== WDR77 WD repeat domain 77 in Sus scrofa ==

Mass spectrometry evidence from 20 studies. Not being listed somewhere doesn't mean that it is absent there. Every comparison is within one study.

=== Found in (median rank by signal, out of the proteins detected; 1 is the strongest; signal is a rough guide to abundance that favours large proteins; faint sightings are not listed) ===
* skeletal muscle | #600 of 3000 (1 study)
* pancreatic ductal organoids | #1300 of 8300 (1 study)
* liver | #1200 of 5600 (1 study)
* fermented sausage (Sus scrofa with Lactococcus lactis) | #760 of 1900 (1 study)
* left atrium | #1400 of 5200 (1 study)
* sperm | #780 of 1700 (1 study)
* peripheral blood mononuclear cells | #1100 of 2800 (1 study)
* right atrium | #1500 of 5200 (1 study)
* pancreas | #1800 of 6500 (2 studies, 1500 to 2200)
* right ventricle | #1700 of 5000 (1 study)
* cerebral cortex | #1700 of 4600 (1 study)
* lung | #1900 of 6100 (1 study)
* IPEC-J2 cells | #1100 of 2000 (1 study)
* pituitary gland | #2100 of 6400 (1 study)
* left ventricle | #1900 of 5000 (1 study)
* longissimus dorsi muscle | #1900 of 5100 (1 study)
* sperm | #1100 of 1800 (1 study)
* kidney | #1600 of 3300 (1 study)
* IPEC-J2 cells (Sus scrofa with Salmonella enterica) | #1300 of 2100 (1 study)
* lung | #2200 of 4600 (1 study)
* caudate nucleus | #2400 of 5100 (1 study)
* cecum | #2100 of 3500 (1 study)
* endometrium | #3200 of 5100 (1 study)
* anterior pituitary cells | #3600 of 6400 (1 study)

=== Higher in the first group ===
* 6 months vs 0 months old, large-body Lijiang pigs, in longissimus dorsi muscle of large-body Lijiang pigs: 2.2x (n=3)
* 6 months vs 0 months old, small-body Lijiang pigs, in longissimus dorsi muscle of small-body Lijiang pigs: 2.5x (n=3)